**Macaca mulatta CREB-regulated transcription coactivator 1 isoform 1 (CRTC1)**

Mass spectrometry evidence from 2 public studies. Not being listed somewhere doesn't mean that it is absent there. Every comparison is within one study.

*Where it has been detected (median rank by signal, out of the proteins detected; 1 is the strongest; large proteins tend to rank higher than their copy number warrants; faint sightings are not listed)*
- superior temporal gyrus [no. 1500 of 6000 (1 study)]
- hypothalamus [no. 1900 of 6100 (1 study)]

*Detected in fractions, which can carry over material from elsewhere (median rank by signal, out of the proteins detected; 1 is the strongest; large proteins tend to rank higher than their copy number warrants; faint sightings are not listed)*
- prefrontal cortex, heat-stable fraction [no. 220 of 1200 (1 study)]